## XP_020939442.1 (eukaryotic translation initiation factor 3 subunit G) in Sus scrofa

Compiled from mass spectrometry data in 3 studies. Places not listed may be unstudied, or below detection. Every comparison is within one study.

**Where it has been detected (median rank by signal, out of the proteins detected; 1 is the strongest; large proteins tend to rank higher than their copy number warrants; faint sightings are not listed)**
muscle satellite cells; #700 of 2700 (1 study)
skeletal muscle; #1000 of 1800 (2 studies, 990 to 1100)
skeletal muscle (thigh); #1200 of 1700 (1 study)